## Rhodotorula toruloides Endoplasmic reticulum protein (RHTO_06458) [M7WKH8]

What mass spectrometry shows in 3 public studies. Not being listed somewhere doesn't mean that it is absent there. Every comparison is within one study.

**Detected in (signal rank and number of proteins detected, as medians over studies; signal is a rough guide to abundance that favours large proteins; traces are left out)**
  cultured cells [rank 520 of 2800 (3 studies, 310 to 1000)]

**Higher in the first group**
  Rhodotorula toruloides CBS 14 cells grown in batch bioreactor cultures under nitrogen limitation | xylose vs glucose as sole carbon source | 1.8-fold (n=3)
  Rhodotorula toruloides cells grown on xylose in batch bioreactors | 120 h stationary phase vs 48 h exponential phase | 2-fold (n=3)
  Rhodotorula toruloides cells grown on xylose in batch bioreactors | 168 h late stationary phase vs 48 h exponential phase | 2.1-fold (n=3)